Ublcp1 Ubiquitin-like domain-containing CTD phosphatase 1 in Rattus norvegicus

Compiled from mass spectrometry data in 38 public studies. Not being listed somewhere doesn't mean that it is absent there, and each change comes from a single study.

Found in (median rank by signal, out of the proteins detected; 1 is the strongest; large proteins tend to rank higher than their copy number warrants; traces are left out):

• spermatocytes	#980 of 4300 (1 study)
• spermatids	#1000 of 4200 (1 study)
• PC12 cells	#920 of 2900 (2 studies, 820 to 1000)
• Sertoli cells	#1400 of 4400 (1 study)
• cultured neuronal cells	#1700 of 6300 (1 study)
• INS-1E cells	#1800 of 6300 (2 studies, 1400 to 2100)
• testis	#1200 of 2900 (3 studies, 980 to 2400)
• cerebellar white matter	#1700 of 4900 (1 study)
• cerebellum molecular layer	#1800 of 5100 (1 study)
• heart primordium	#2100 of 7200 (1 study)
• spleen	#1300 of 2600 (1 study)
• trigeminal ganglion	#1800 of 4800 (1 study)
• spinal cord	#2000 of 5500 (4 studies, 1600 to 4900)
• lateral septum	#1800 of 3800 (1 study)
• lung	#2500 of 6400 (2 studies, 1700 to 3400)
• ovary	#1600 of 2400 (1 study)
• primitive heart tube	#2800 of 7100 (1 study)
• thymus	#2100 of 3800 (1 study)
• brain	#2600 of 5500 (2 studies, 1600 to 3500)
• kidney	#3100 of 7300 (3 studies, 1700 to 3200)
• NR8383 cells	#3000 of 6000 (1 study)
• INS-1 832/13 cells	#2200 of 3200 (1 study)
• R28 cells	#2600 of 4200 (1 study)
• prostate	#2500 of 3900 (1 study)
• cardiomyocytes	#3000 of 5500 (1 study)
• hippocampus	#3800 of 8500 (2 studies, 3700 to 4000)
• kidney tubules	#3500 of 5900 (1 study)
• bone marrow mesenchymal stromal cells	#3900 of 7300 (1 study)
• frontal cortex	#3700 of 6700 (1 study)
• heart	#3800 of 6500 (2 studies, 3300 to 4200)
• glomerulus	#3700 of 6200 (1 study)
• INS-1 cells	#3400 of 5000 (1 study)
• neurointermediate lobe of pituitary	#4100 of 7300 (2 studies, 3900 to 4300)

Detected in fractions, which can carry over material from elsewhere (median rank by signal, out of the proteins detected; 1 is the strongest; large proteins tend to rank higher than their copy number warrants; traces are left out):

• INS-1E cells, cytoplasm	#1100 of 6800 (1 study)

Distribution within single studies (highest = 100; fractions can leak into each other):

• testis 100, spleen 45, lung 27, brain 24, down to liver 14
• testis 100, lung 32, kidney 24
• fractions of INS-1E cells: cytoplasm 100, whole 32, nucleus 3, membranes 1

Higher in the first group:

• 3 days of differentiation vs undifferentiated myoblasts, in membrane-enriched fraction of rat L6 myoblast cell line differentiated into myotubes: 1.5x (n=3)
• 7-day myotubes vs undifferentiated myoblasts, in membrane-enriched fraction of rat L6 myoblast cell line differentiated into myotubes: 1.8x (n=3)

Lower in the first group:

• angiotumoroid (tumor cells plus microvascular fragments) vs microvascular fragment spheroid, in angiotumoroids of primary rat breast tumor cells co-cultured with adipose-derived microvascular fragments in low-attachment culture vs spheroids of rat adipose-derived microvascular fragments grown in low-attachment culture: 1.7x (n=4)

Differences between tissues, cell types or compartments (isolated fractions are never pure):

• cytoplasm vs total lysate, in Rattus norvegicus INS-1E cells: 2x higher (n=3)
• membrane fraction vs total lysate, in Rattus norvegicus INS-1E cells: 53x lower (n=3)
• nucleus vs total lysate, in Rattus norvegicus INS-1E cells: 12x lower (n=3)
• testis vs liver, both fresh frozen, in Rattus norvegicus: 5.2x higher (n=4)
• testis vs kidney, in Rattus norvegicus: 4.2x higher (n=4)